Bos taurus MT-ATP8 – ATP synthase F(0) complex subunit 8

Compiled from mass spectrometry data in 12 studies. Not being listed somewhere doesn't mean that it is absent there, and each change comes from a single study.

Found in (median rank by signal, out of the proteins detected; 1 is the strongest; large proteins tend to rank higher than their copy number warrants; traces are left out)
* testis — no. 1200 of 4400 (1 study)
* sperm — no. 840 of 2000 (2 studies, 180 to 1500)
* blastocyst — no. 860 of 2000 (1 study)
* peripheral blood lymphocytes — no. 870 of 1900 (1 study)
* kidney — no. 1800 of 5200 (1 study)
* embryo — no. 1200 of 1700 (1 study)
* 4-6 cell embryo — no. 1100 of 1600 (1 study)
* granulosa cells — no. 1900 of 4100 (1 study)
* arcuate nucleus — no. 2200 of 4300 (1 study)

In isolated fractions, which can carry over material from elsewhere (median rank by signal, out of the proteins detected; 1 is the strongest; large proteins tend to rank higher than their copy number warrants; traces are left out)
* heart, mitochondria — no. 110 of 3500 (1 study)
* retinal rod outer segment discs, membranes — no. 99 of 380 (1 study)
* rod outer segments, membranes — no. 500 of 2900 (1 study)